Putative ion channel POLLUX-like 1 (At5g02940), Arabidopsis thaliana

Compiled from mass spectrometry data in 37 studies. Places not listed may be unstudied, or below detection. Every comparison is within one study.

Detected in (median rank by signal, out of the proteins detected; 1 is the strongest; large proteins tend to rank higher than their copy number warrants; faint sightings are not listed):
- leaf epidermis (Arabidopsis thaliana with Fusarium graminearum) [no. 520 of 3600 (1 study)]
- leaf epidermis [no. 650 of 3700 (1 study)]
- leaf [no. 970 of 2900 (6 studies, 180 to 1600)]
- rosette [no. 1100 of 3800 (3 studies, 840 to 2300)]
- whole plant [no. 1800 of 4600 (5 studies, 960 to 4300)]
- seedling [no. 1900 of 4300 (9 studies, middle half 1500 to 2200)]
- shoot [no. 1900 of 4400 (5 studies, 1400 to 3900)]
- seedling (Arabidopsis thaliana with Actinacidiphila bryophytorum) [no. 1500 of 2400 (1 study)]
- seedling (Arabidopsis thaliana with Actinacidiphila cocklensis) [no. 1600 of 2400 (1 study)]

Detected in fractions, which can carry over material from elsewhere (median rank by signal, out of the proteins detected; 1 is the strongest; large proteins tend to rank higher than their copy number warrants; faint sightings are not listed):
- leaf, chloroplasts [no. 83 of 1400 (1 study)]
- leaf, membranes [no. 150 of 1500 (1 study)]
- leaf, Golgi apparatus [no. 130 of 730 (1 study)]
- chloroplasts [no. 590 of 3700 (1 study)]

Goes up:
- rosette leaves of hydroponically grown Arabidopsis thaliana Col-0 plants | iron deficiency vs control | 1.7-fold (n=4)
- leaves of Arabidopsis thaliana plants | hypk-3 mutant vs wild type | 1.7-fold (n=3)
- whole seedlings of Arabidopsis thaliana Col-0 grown 3 days in the dark | 24 h white light vs 0 h (etiolated) | 2.9-fold (n=3)
- whole seedlings of Arabidopsis thaliana Col-0 grown 3 days in the dark | 48 h white light vs 0 h (etiolated) | 4.6-fold (n=3)
- whole seedlings of Arabidopsis thaliana Col-0 grown 3 days in the dark | 72 h white light vs 0 h (etiolated) | 14-fold (n=3)
- whole seedlings of Arabidopsis thaliana Col-0 grown 3 days in the dark | 96 h white light vs 0 h (etiolated) | 8.4-fold (n=3)
- seedlings of Arabidopsis thaliana Col-0 | 150 mM NaCl for 2 days vs untreated, in Col-0 | 2.1-fold (n=3)
- 12-day-old Arabidopsis thaliana seedlings | snap33-1 mutant vs wild type | 2.7-fold (n=3)

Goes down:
- leaves of Arabidopsis thaliana | amiNAA10 knockdown vs wild type | 1.7-fold (n=3)
- seedlings of Arabidopsis thaliana Col-0 | gun1-101 clpc1 double mutant (20 days) vs wild type (11 days) | 2.1-fold (n=3)
- 6-day-old Arabidopsis thaliana Col-0 seedlings | lincomycin vs untreated, in Col-0 | quantified only in Col-0 control (n=3)
- Arabidopsis thaliana plants | nitrogen starvation vs control with nitrogen, in atg5 knockout | 2.1-fold (n=4)
- Arabidopsis thaliana plants | nitrogen starvation vs control with nitrogen, in atg7 knockout | 2.8-fold (n=4)
- Arabidopsis thaliana plants | nitrogen starvation vs control with nitrogen, in atg8 nine-gene mutant | 2.6-fold (n=4)

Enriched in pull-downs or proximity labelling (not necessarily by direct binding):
- anti-GFP pull-downs from three-week-old Arabidopsis thaliana plants | SWP73B-YFP pull-down vs YFP-only control | 2.5-fold (n=6)